== GPX1, Glutathione peroxidase, selenoprotein___(1 of 4) 1.11.1.9 - Glutathione peroxidase in Chlamydomonas reinhardtii ==

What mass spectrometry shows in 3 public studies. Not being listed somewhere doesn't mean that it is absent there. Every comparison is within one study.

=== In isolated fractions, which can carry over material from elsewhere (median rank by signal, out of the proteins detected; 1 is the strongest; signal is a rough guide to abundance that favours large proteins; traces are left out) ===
- cultured cells, thylakoid membranes	rank 330 of 1300 (1 study)

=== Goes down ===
- high light for 24 h vs normal light — Chlamydomonas reinhardtii cells grown photoautotrophically in TP medium (strains CC-124, CC-125 and CC-4375 IFT46::YFP) — 1.8-fold (n=12)

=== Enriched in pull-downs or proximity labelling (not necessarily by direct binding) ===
- HA-tagged uS3 pull-down (chloramphenicol) vs wild-type untagged control pull-down — anti-HA pull-downs from Chlamydomonas reinhardtii cells — quantified only in uS3 chloramphenicol (n=3)